SPBC1861.05 (Pseudouridine-metabolizing bifunctional protein C1861.05) in Schizosaccharomyces pombe

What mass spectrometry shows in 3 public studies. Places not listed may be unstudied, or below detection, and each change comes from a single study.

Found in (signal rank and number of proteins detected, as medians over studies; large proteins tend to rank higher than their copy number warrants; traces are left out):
• cultured cells | no. 1600 of 3000 (2 studies, 1500 to 1700)

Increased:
• Schizosaccharomyces pombe whole-cell lysates | phosphate-free medium for 4 h vs before starvation | 1.5×
• Schizosaccharomyces pombe whole-cell lysates | phosphate-free medium for 8 h vs before starvation | 2.2×
• Schizosaccharomyces pombe whole-cell lysates | phosphate-free medium for 12 h vs before starvation | 2.8×
• Schizosaccharomyces pombe whole-cell lysates | phosphate-free medium for 24 h vs before starvation | 3.9×